Protein content of the mouse nucleus accumbens (rows 1–487 of 5361)

The nucleus accumbens is a ventral forebrain region that handles reward and motivation. It was dissected from adult C57BL/6J mice fed a standard chow or a high-fat diet for ten weeks, with or without daily Undaria pinnatifida fucoidan, a sulphated polysaccharide from brown seaweed with reported anti-inflammatory and antioxidant effects. Proteins from all groups are pooled here to describe what the tissue contains.

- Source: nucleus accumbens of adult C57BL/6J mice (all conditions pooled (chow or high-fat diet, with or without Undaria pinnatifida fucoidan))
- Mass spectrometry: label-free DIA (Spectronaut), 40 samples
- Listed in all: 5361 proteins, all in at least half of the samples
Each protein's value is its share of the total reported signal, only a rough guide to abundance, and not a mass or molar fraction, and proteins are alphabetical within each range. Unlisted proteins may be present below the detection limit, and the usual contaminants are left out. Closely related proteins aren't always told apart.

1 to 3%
gene	protein name
Actb	Actin, cytoplasmic 1
Ckb	Creatine kinase B-type
Eno1	Alpha-enolase
Gapdh	Glyceraldehyde-3-phosphate dehydrogenase
Mdh1	Malate dehydrogenase, cytoplasmic
Mdh2	Malate dehydrogenase, mitochondrial
Tuba1c	Tubulin alpha-1C chain
Tuba4a	Tubulin alpha-4A chain
Tubb2a	Tubulin beta-2A chain
Tubb4b	Tubulin beta-4B chain
Ywhab	14-3-3 protein beta/alpha

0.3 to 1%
symbol	description
Aco2	Aconitate hydratase, mitochondrial
Aldoa	Fructose-bisphosphate aldolase A
Arf1	ADP-ribosylation factor 1
Atp1a2	Sodium/potassium-transporting ATPase subunit alpha-2
Atp1b1	Sodium/potassium-transporting ATPase subunit beta-1
Atp5f1a	ATP synthase F(1) complex subunit alpha, mitochondrial
Atp5f1b	ATP synthase F(1) complex catalytic subunit beta, mitochondrial
Calm1	Calmodulin
Cfl1	Cofilin-1
Ckmt1	Creatine kinase U-type, mitochondrial
Cltc	Clathrin heavy chain 1
Cnp	2',3'-cyclic-nucleotide 3'-phosphodiesterase
Crmp1	Dihydropyrimidinase-related protein 1
Cs	Citrate synthase, mitochondrial
Dnm2	Dynamin-2
Dpysl2	Dihydropyrimidinase-related protein 2
Eef1a1	Elongation factor 1-alpha 1
Eno2	Gamma-enolase
Gna13	Guanine nucleotide-binding protein subunit alpha-13
Gnao1	Guanine nucleotide-binding protein G(o) subunit alpha
Got1	Aspartate aminotransferase, cytoplasmic
Got2	Aspartate aminotransferase, mitochondrial
Gstp1	Glutathione S-transferase P 1
Hsp90ab1	Heat shock protein HSP 90-beta
Hspa8	Heat shock cognate 71 kDa protein
Ldhb	L-lactate dehydrogenase B chain
Nsf	Vesicle-fusing ATPase
Pebp1	Phosphatidylethanolamine-binding protein 1
Pgam1	Phosphoglycerate mutase 1
Pgk1	Phosphoglycerate kinase 1
Pkm	Pyruvate kinase PKM
Ppia	Peptidyl-prolyl cis-trans isomerase A
Rab3a	Ras-related protein Rab-3A
Slc25a4	ADP/ATP translocase 1
Slc25a5	ADP/ATP translocase 2
Stxbp1	Syntaxin-binding protein 1
Syn2	Synapsin-2
Tpi1	Triosephosphate isomerase
Tuba3a	Tubulin alpha-3 chain
Tubb6	Tubulin beta-6 chain
Ywhaz	14-3-3 protein zeta/delta

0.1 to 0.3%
gene	description
Abat	4-aminobutyrate aminotransferase, mitochondrial
Acat1	Acetyl-CoA acetyltransferase, mitochondrial
Acot7	Cytosolic acyl coenzyme A thioester hydrolase
Acta2	Actin, aortic smooth muscle
Actg1	Actin, cytoplasmic 2
Actn1	Alpha actinin 1a
Ak1	Adenylate kinase isoenzyme 1
Aldoc	Fructose-bisphosphate aldolase C
Amph	Amphiphysin
Ap2a1	AP-2 complex subunit alpha-1
Ap2m1	AP-2 complex subunit mu
Arhgdia	Rho GDP-dissociation inhibitor 1
Arpc1a	Actin-related protein 2/3 complex subunit 1A
Arpc4	Actin-related protein 2/3 complex subunit 4
Atp1a1	Sodium/potassium-transporting ATPase subunit alpha-1
Atp1a3	Sodium/potassium-transporting ATPase subunit alpha-3
Atp6v0a1	V-type proton ATPase 116 kDa subunit a 1
Atp6v0d1	V-type proton ATPase subunit d 1
Atp6v1a	V-type proton ATPase catalytic subunit A
Atp6v1b2	V-type proton ATPase subunit B, brain isoform
Ca2	Carbonic anhydrase 2
Calb1	Calbindin
Cntn1	Contactin-1
Comt	Catechol O-methyltransferase
Crym	Ketimine reductase mu-crystallin
Cse1l	Exportin-2
Ddah1	N(G),N(G)-dimethylarginine dimethylaminohydrolase 1
Dld	Dihydrolipoyl dehydrogenase, mitochondrial
Dlst	Dihydrolipoyllysine-residue succinyltransferase component of 2-oxoglutarate dehydrogenase complex, mitochondrial
Dnm1	Dynamin-1
Dpysl3	Dihydropyrimidinase-related protein 3
Eef1a2	Elongation factor 1-alpha 2
Fh	Fumarate hydratase, mitochondrial
Gda	Guanine deaminase
Gdi1	Rab GDP dissociation inhibitor alpha
Glud1	Glutamate dehydrogenase 1, mitochondrial
Glul	Glutamine synthetase
Gnb1	Guanine nucleotide-binding protein G(I)/G(S)/G(T) subunit beta-1
Gnb2	Guanine nucleotide-binding protein G(I)/G(S)/G(T) subunit beta-2
Gpi	Glucose-6-phosphate isomerase
Gpm6a	Neuronal membrane glycoprotein M6-a
Gstm1	Glutathione S-transferase Mu 1
Hpca	Neuron-specific calcium-binding protein hippocalcin
Hpcal4	Hippocalcin-like protein 4
Hsp90aa1	Heat shock protein HSP 90-alpha
Hspa9	Stress-70 protein, mitochondrial
Hspd1	60 kDa heat shock protein, mitochondrial
Hspe1	10 kDa heat shock protein, mitochondrial
Idh3a	Isocitrate dehydrogenase [NAD] subunit alpha, mitochondrial
Kiaa1671	Uncharacterized protein KIAA1671
Ldha	L-lactate dehydrogenase A chain
Map1a	Microtubule-associated protein 1A
Mapk1	Mitogen-activated protein kinase 1
Mbp	Myelin basic protein
Napb	Beta-soluble NSF attachment protein
Ncam1	Neural cell adhesion molecule 1
Ncdn	Neurochondrin
Ndrg2	Protein NDRG2
Ndufa4	Cytochrome c oxidase subunit NDUFA4
Nme1	Nucleoside diphosphate kinase A
Nptn	Neuroplastin
Pdha1	Pyruvate dehydrogenase E1 component subunit alpha, somatic form, mitochondrial
Pdxk	Pyridoxal kinase
Pfn1	Profilin-1
Plp1	Myelin proteolipid protein
Ppp2ca	Serine/threonine-protein phosphatase 2A catalytic subunit alpha isoform
Ppp2r1a	Serine/threonine-protein phosphatase 2A 65 kDa regulatory subunit A alpha isoform
Ppp3ca	Protein phosphatase 3 catalytic subunit alpha
Ppp3cb	Serine/threonine-protein phosphatase 2B catalytic subunit beta isoform
Prdx1	Peroxiredoxin-1
Prdx2	Peroxiredoxin-2
Prdx5	Peroxiredoxin-5, mitochondrial
Prdx6	Peroxiredoxin 6
Prkar2b	cAMP-dependent protein kinase type II-beta regulatory subunit
Pus7	Pseudouridylate synthase 7 homolog
Pygb	Glycogen phosphorylase, brain form
Rab10	Ras-related protein Rab-10
Rab15	Ras-related protein Rab-15
Rab2b	Ras-related protein Rab-2B
Rab35	Ras-related protein Rab-35
Septin4	Septin-4
Septin7	Septin-7
Sh3gl2	Endophilin-A1
Sirpa	Signal-regulatory protein alpha
Snap91	Clathrin coat assembly protein AP180
Snca	Alpha-synuclein
Sncb	Beta-synuclein
Sod2	Superoxide dismutase [Mn], mitochondrial
Sptan1	Spectrin alpha chain, non-erythrocytic 1
Stx1b	Syntaxin-1B
Suclg1	Succinate--CoA ligase [ADP/GDP-forming] subunit alpha, mitochondrial
Syn1	Synapsin-1
Syngr1	Synaptogyrin-1
Syngr3	Synaptogyrin-3
Syt1	Synaptotagmin-1
Thy1	Thy-1 membrane glycoprotein
Tkt	Transketolase
Tubb3	Tubulin beta-3 chain
Tubb4a	Tubulin beta-4A chain
Tubb5	Tubulin beta-5 chain
Uba1	Ubiquitin-like modifier-activating enzyme 1
Ube2n	Ubiquitin-conjugating enzyme E2 N
Uchl1	Ubiquitin carboxyl-terminal hydrolase isozyme L1
Usp5	Ubiquitin carboxyl-terminal hydrolase
Vamp2	Vesicle-associated membrane protein 2
Vcp	Transitional endoplasmic reticulum ATPase
Vsnl1	Visinin-like protein 1
Ywhae	14-3-3 protein epsilon
Ywhag	14-3-3 protein gamma

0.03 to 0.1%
symbol	name
Aak1	AP2-associated protein kinase 1
Abi2	Abl interactor 2
Acadl	Long-chain specific acyl-CoA dehydrogenase, mitochondrial
Acly	ATP-citrate synthase
Acp1	Low molecular weight phosphotyrosine protein phosphatase
Actr1a	Alpha-centractin
Actr1b	Beta-centractin
Actr2	Actin-related protein 2
Actr3	Actin-related protein 3
Add1	Alpha-adducin
Add2	Beta-adducin
Adh5	Alcohol dehydrogenase class-3
Ahcy	Adenosylhomocysteinase
Ahcyl2	Adenosylhomocysteinase
Akr1a1	Aldo-keto reductase family 1 member A1
Akr1b1	Aldo-keto reductase family 1 member B1
Alcam	CD166 antigen
Aldh2	Aldehyde dehydrogenase, mitochondrial
Aldh5a1	Succinate-semialdehyde dehydrogenase, mitochondrial
Aldh6a1	Methylmalonate-semialdehyde/malonate-semialdehyde dehydrogenase [acylating], mitochondrial
Aldh7a1	Alpha-aminoadipic semialdehyde dehydrogenase
Ank2	Ankyrin-2
Ank3	Ankyrin-3
Anxa5	Annexin A5
Anxa6	Annexin
Ap1b1	AP-1 complex subunit beta-1
Ap2a2	AP-2 complex subunit alpha-2
Ap2b1	AP-2 complex subunit beta
Ap2s1	AP-2 complex subunit sigma
Arhgap1	Rho GTPase-activating protein 1
Arpc2	Actin-related protein 2/3 complex subunit 2
Arpc5l	Actin-related protein 2/3 complex subunit 5-like protein
Atl1	Atlastin-1
Atp1b2	Sodium/potassium-transporting ATPase subunit beta-2
Atp2a2	Sarcoplasmic/endoplasmic reticulum calcium ATPase 2
Atp2b1	Plasma membrane calcium-transporting ATPase 1
Atp2b2	Plasma membrane calcium-transporting ATPase 2
Atp2b3	Calcium-transporting ATPase
Atp2b4	Calcium-transporting ATPase
Atp5f1c	ATP synthase F(1) complex subunit gamma, mitochondrial
Atp5f1d	ATP synthase F(1) complex subunit delta, mitochondrial
Atp5mf	ATP synthase F(0) complex subunit f, mitochondrial
Atp5mg	ATP synthase F(0) complex subunit g, mitochondrial
Atp5pb	ATP synthase peripheral stalk subunit b, mitochondrial
Atp5pd	ATP synthase peripheral stalk subunit d, mitochondrial
Atp5po	ATP synthase peripheral stalk subunit OSCP, mitochondrial
Atp6v1c1	V-type proton ATPase subunit C 1
Atp6v1d	V-type proton ATPase subunit D
Atp6v1e1	V-type proton ATPase subunit E 1
Atp6v1f	V-type proton ATPase subunit F
Atp6v1h	V-type proton ATPase subunit H
Auh	Methylglutaconyl-CoA hydratase, mitochondrial
Baiap2	BAR/IMD domain-containing adapter protein 2
Basp1	Brain acid soluble protein 1
Bcan	Brevican core protein
Bdh1	D-beta-hydroxybutyrate dehydrogenase, mitochondrial
Bin1	Myc box-dependent-interacting protein 1
Blmh	Bleomycin hydrolase
Cadm1	Cell adhesion molecule 1
Cadm2	Cell adhesion molecule 2
Cadm3	Cell adhesion molecule 3
Cadps	Calcium-dependent secretion activator 1
Cadps2	Calcium-dependent secretion activator 2
Calb2	Calretinin
Calr	Calreticulin
Camk2a	Calcium/calmodulin-dependent protein kinase type II subunit alpha
Camkv	CaM kinase-like vesicle-associated protein
Cand1	Cullin-associated NEDD8-dissociated protein 1
Canx	Calnexin
Cap1	Adenylyl cyclase-associated protein 1
Cap2	Adenylyl cyclase-associated protein 2
Capza2	F-actin-capping protein subunit alpha-2
Capzb	F-actin-capping protein subunit beta
Cbr1	Carbonyl reductase [NADPH] 1
Cbr3	Carbonyl reductase [NADPH] 3
Cct2	T-complex protein 1 subunit beta
Cct3	T-complex protein 1 subunit gamma
Cct4	T-complex protein 1 subunit delta
Cct5	T-complex protein 1 subunit epsilon
Cct6a	T-complex protein 1 subunit zeta
Cct7	T-complex protein 1 subunit eta
Cct8	T-complex protein 1 subunit theta
Cd81	CD81 antigen
Cdc42	Cell division control protein 42 homolog
Ckm	Creatine kinase M-type
Cmpk1	UMP-CMP kinase
Cnrip1	CB1 cannabinoid receptor-interacting protein 1
Coro1a	Coronin-1A
Cotl1	Coactosin-like protein
Cplx1	Complexin-1
Cpne5	Copine-5
Ctbp1	C-terminal-binding protein 1
Ctbp2	C-terminal-binding protein 2
Cyfip1	Cytoplasmic FMR1-interacting protein 1
Cyfip2	Cytoplasmic FMR1-interacting protein 2
Cyrib	CYFIP-related Rac1 interactor B
Dctn2	Dynactin subunit 2
Ddt	D-dopachrome decarboxylase
Ddx39a	ATP-dependent RNA helicase DDX39A
Dlat	Dihydrolipoyllysine-residue acetyltransferase component of pyruvate dehydrogenase complex, mitochondrial
Dmxl2	DmX-like protein 2
Dnajc6	Auxilin
Dnm1l	Dynamin-1-like protein
Dnm3	Dynamin-3
Dpp6	Dipeptidyl aminopeptidase-like protein 6
Dpysl4	Dihydropyrimidinase-related protein 4
Dpysl5	Dihydropyrimidinase-related protein 5
Dstn	Destrin
Dync1h1	Cytoplasmic dynein 1 heavy chain 1
Eef1b	Elongation factor 1-beta
Eef1g	Elongation factor 1-gamma
Eef2	Elongation factor 2
Efhd2	EF-hand domain-containing protein D2
Ehd3	EH domain-containing protein 3
Eif4a2	Eukaryotic initiation factor 4A-II
Eif5a	Eukaryotic translation initiation factor 5A-1
Epb4.1l1	Band 4.1-like protein 1
Epb41l3	Band 4.1-like protein 3
Esd	S-formylglutathione hydrolase
Etfa	Electron transfer flavoprotein subunit alpha, mitochondrial
Etfb	Electron transfer flavoprotein subunit beta
Fabp3	Fatty acid-binding protein, heart
Fabp5	Fatty acid-binding protein 5
Fkbp1a	Peptidyl-prolyl cis-trans isomerase FKBP1A
Fscn1	Fascin
Gad2	Glutamate decarboxylase 2
Gatd3	Glutamine amidotransferase-like class 1 domain-containing protein 3, mitochondrial
Gdi2	Rab GDP dissociation inhibitor beta
Glo1	Lactoylglutathione lyase
Gls	Glutaminase kidney isoform, mitochondrial
Gna11	Guanine nucleotide-binding protein subunit alpha-11
Gnai1	Guanine nucleotide-binding protein G(i) subunit alpha-1
Gnai2	Guanine nucleotide-binding protein G(i) subunit alpha-2
Gnaq	Guanine nucleotide-binding protein G(q) subunit alpha
Gpd1l	Glycerol-3-phosphate dehydrogenase 1-like protein
Gpd2	Glycerol-3-phosphate dehydrogenase, mitochondrial
Gpm6b	Glycoprotein m6b, isoform CRA_g
Grhpr	Glyoxylate reductase/hydroxypyruvate reductase
Gstm5	Glutathione S-transferase Mu 5
Hadhb	Trifunctional enzyme subunit beta, mitochondrial
haemaglobin	Alpha globin 1
Hba	Hemoglobin subunit alpha
Hint1	Adenosine 5'-monophosphoramidase HINT1
Hk1	Hexokinase-1
Hnrnpa2b1	Heterogeneous nuclear ribonucleoproteins A2/B1
Hnrnpd	Heterogeneous nuclear ribonucleoprotein D0
Hnrnpk	Heterogeneous nuclear ribonucleoprotein K
Hprt1	Hypoxanthine-guanine phosphoribosyltransferase
Hras	GTPase HRas
Hsd17b10	17beta-hydroxysteroid dehydrogenase type 10/short chain L-3-hydroxyacyl-CoA dehydrogenase
Hsp90b1	Endoplasmin
Hspa12a	Heat shock 70 kDa protein 12A
Hspa12b	Heat shock 70 kDa protein 12B
Hspa4	Heat shock 70 kDa protein 4
Hspa4l	Heat shock 70 kDa protein 4L
Hspa5	Endoplasmic reticulum chaperone BiP
Hsph1	Heat shock protein 105 kDa
Icam5	Intercellular adhesion molecule 5
Idh1	Isocitrate dehydrogenase [NADP] cytoplasmic
Idh3b	Isocitrate dehydrogenase 3 (NAD+) beta
Idh3g	Isocitrate dehydrogenase [NAD] subunit gamma 1, mitochondrial
Igsf8	Immunoglobulin superfamily member 8
Kpnb1	Importin subunit beta-1
L1cam	Neural cell adhesion molecule L1
Lasp1	LIM and SH3 domain protein 1
Mag	Myelin-associated glycoprotein
Mal2	Protein MAL2
Map1b	Microtubule-associated protein 1B
Map1lc3b	Microtubule-associated protein 1 light chain 3 beta
Map2	Microtubule-associated protein 2
Map2k1	Dual specificity mitogen-activated protein kinase kinase 1
Map2k2	Dual specificity mitogen-activated protein kinase kinase 2
Map6	Microtubule-associated protein 6
Mapk3	Mitogen-activated protein kinase 3
Mapre3	Microtubule-associated protein RP/EB family member 3
Mapt	Microtubule-associated protein tau
Mif	Macrophage migration inhibitory factor
Mrps21	Small ribosomal subunit protein bS21m
Myh10	Myosin-10
Nap1l1	Nucleosome assembly protein 1-like 1
Napa	Alpha-soluble NSF attachment protein
Napg	Gamma-soluble NSF attachment protein
Naxe	NAD(P)H-hydrate epimerase
Ncald	Neurocalcin-delta
Ncam2	Neural cell adhesion molecule 2
Nckap1	Nck-associated protein 1
Ncl	Nucleolin
Necap1	Adaptin ear-binding coat-associated protein 1
Nfasc	Neurofascin
Nipsnap1	Protein NipSnap homolog 1
Nipsnap2	Protein NipSnap homolog 2
Nme2	Nucleoside diphosphate kinase B
Npepps	Puromycin-sensitive aminopeptidase
Ogdh	2-oxoglutarate dehydrogenase complex component E1
Ogdhl	Protein Ogdhl
Ola1	Obg-like ATPase 1
Otub1	Ubiquitin thioesterase OTUB1
Oxct1	Succinyl-CoA:3-ketoacid coenzyme A transferase 1, mitochondrial
Oxr1	Oxidation resistance protein 1
Pabpc1	Polyadenylate-binding protein 1
Pacsin1	Protein kinase C and casein kinase substrate in neurons protein 1
Pafah1b1	Platelet-activating factor acetylhydrolase IB subunit beta
Pafah1b2	Platelet-activating factor acetylhydrolase IB subunit alpha2
Pak1	Serine/threonine-protein kinase PAK 1
Pals2	Protein PALS2
Park7	Parkinson disease protein 7 homolog
Pcbp1	Poly(rC)-binding protein 1
Pcbp2	Poly(rC)-binding protein 2
Pcmt1	Protein-L-isoaspartate(D-aspartate) O-methyltransferase
Pcsk1n	ProSAAS
Pcx	Pyruvate carboxylase
Pde1a	Dual specificity calcium/calmodulin-dependent 3',5'-cyclic nucleotide phosphodiesterase 1A
Pde1b	Dual specificity calcium/calmodulin-dependent 3',5'-cyclic nucleotide phosphodiesterase 1B
Pdhb	Pyruvate dehydrogenase E1 component subunit beta, mitochondrial
Pdia3	Protein disulfide-isomerase A3
Pdxp	Chronophin
Pea15	Astrocytic phosphoprotein PEA-15
Pfkm	ATP-dependent 6-phosphofructokinase, muscle type
Pfkp	ATP-dependent 6-phosphofructokinase, platelet type
Pfn2	Profilin-2
Pgm1	Phosphoglucomutase-1
Pgm2l1	Glucose 1,6-bisphosphate synthase
Pgrmc1	Membrane-associated progesterone receptor component 1
Phf24	PHD finger protein 24
Phgdh	D-3-phosphoglycerate dehydrogenase
Phyhip	Phytanoyl-CoA hydroxylase-interacting protein
Phyhipl	Phytanoyl-CoA hydroxylase-interacting protein-like
Plcb1	1-phosphatidylinositol 4,5-bisphosphate phosphodiesterase beta-1
Pld3	5'-3' exonuclease PLD3
Ppa1	Inorganic pyrophosphatase
Ppid	Peptidyl-prolyl cis-trans isomerase D
Ppme1	Protein phosphatase methylesterase 1
Ppp1cc	Serine/threonine-protein phosphatase PP1-gamma catalytic subunit
Ppp1r1b	Protein phosphatase 1 regulatory subunit 1B
Ppp1r7	Protein phosphatase 1 regulatory subunit 7
Ppp3r1	Calcineurin subunit B type 1
Prdx3	Thioredoxin-dependent peroxide reductase, mitochondrial
Prkaca	cAMP-dependent protein kinase catalytic subunit alpha
Prkacb	cAMP-dependent protein kinase catalytic subunit beta
Prkca	Protein kinase C
Prmt3	Protein arginine N-methyltransferase 3
Prps1	Ribose-phosphate pyrophosphokinase 1
Psat1	Phosphoserine aminotransferase
Psma2	Proteasome subunit alpha type-2
Psma5	Proteasome subunit alpha type-5
Psma7	Proteasome subunit alpha type-7
Psmb1	Proteasome subunit beta type-1
Psmc3	26S proteasome regulatory subunit 6A
Ptges3	Prostaglandin E synthase 3
Ptpa	Serine/threonine-protein phosphatase 2A activator
Ptprz1	Receptor-type tyrosine-protein phosphatase zeta
Qdpr	Dihydropteridine reductase
Rab11a	Ras-related protein Rab-11A
Rab11b	Ras-related protein Rab-11B
Rab14	Ras-related protein Rab-14
Rab1a	Ras-related protein Rab-1A
Rab1b	Ras-related protein Rab-1B
Rab2a	Ras-related protein Rab-2A
Rab3c	Ras-related protein Rab-3C
Rab3d	Ras-related protein Rab-3D
Rab5c	Ras-related protein Rab-5C
Rab6a	Ras-related protein Rab-6A
Rab7a	Ras-related protein Rab-7a
Rac1	Ras-related C3 botulinum toxin substrate 1
Ran	GTP-binding nuclear protein Ran
Rap1b	Ras-related protein Rap-1b
Rap1gds1	Rap1 GTPase-GDP dissociation stimulator 1
Rdx	Radixin
Rhoa	Transforming protein RhoA
Rhob	Rho-related GTP-binding protein RhoB
Rpsa	Small ribosomal subunit protein uS2
Rtn1	Reticulon-1
Rtn3	Reticulon-3
Rufy3	Protein RUFY3
Scrn1	Secernin-1
Sdha	Succinate dehydrogenase [ubiquinone] flavoprotein subunit, mitochondrial
Sdhb	Succinate dehydrogenase [ubiquinone] iron-sulfur subunit, mitochondrial
Septin3	Neuronal-specific septin-3
Septin5	Septin-5
Septin6	Septin-6
Sgip1	SH3-containing GRB2-like protein 3-interacting protein 1
Sh3glb2	Endophilin-B2
Sirt2	NAD-dependent protein deacetylase sirtuin-2
Skp1	S-phase kinase-associated protein 1
Slc12a5	Solute carrier family 12 member 5
Slc17a7	Vesicular glutamate transporter 1
Slc1a2	Excitatory amino acid transporter 2
Slc1a3	Excitatory amino acid transporter 1
Slc25a3	Solute carrier family 25 member 3
Slc25a31	ADP/ATP translocase 4
Slc3a2	Amino acid transporter heavy chain SLC3A2
Snap25	Synaptosomal-associated protein 25
Sod1	Superoxide dismutase [Cu-Zn]
Spr	Sepiapterin reductase
Sptbn1	Spectrin beta chain, non-erythrocytic 1
Sptbn2	Protein Sptbn2
Srm	Spermidine synthase
Srr	Serine racemase
St13	Hsc70-interacting protein
Stip1	Stress-induced-phosphoprotein 1
Stmn1	Stathmin
Sucla2	Succinate--CoA ligase [ADP-forming] subunit beta, mitochondrial
Sv2a	Synaptic vesicle glycoprotein 2A
Syn3	Synapsin-3
Synj1	Synaptojanin-1
Syp	Synaptophysin
Syt17	Synaptotagmin-17
Tagln3	Transgelin-3
Tanc2	Protein TANC2
Tcp1	T-complex protein 1 subunit alpha
Tf	Serotransferrin
Tnr	Tenascin-R
Tollip	Toll-interacting protein
Tomm70	Mitochondrial import receptor subunit TOM70
Tpm3	Tropomyosin alpha-3 chain
Tppp	Tubulin polymerization-promoting protein
Tubb1	Tubulin beta-1 chain
Txn	Thioredoxin
Ube2d3/Ube2d2	Ubiquitin-conjugating enzyme E2 D3
Ube2v2	Ubiquitin-conjugating enzyme E2 variant 2
Vat1	Synaptic vesicle membrane protein VAT-1 homolog
Vat1l	Synaptic vesicle membrane protein VAT-1 homolog-like
Vps35	Vacuolar protein sorting-associated protein 35
Wdr1	WD repeat-containing protein 1
Ywhah	14-3-3 protein eta
Ywhaq	14-3-3 protein theta

Creatine kinase B, cytoskeletal actin and several tubulins lead the list, followed by glycolytic enzymes such as Gapdh, enolases and Pgk1, and mitochondrial enzymes including malate dehydrogenase and ATP synthase subunits. Synaptic vesicle machinery (Stxbp1, Nsf, synapsin-2, Rab3a) and the myelin enzyme Cnp are also prominent, as expected for neural tissue containing neurons and oligodendrocytes.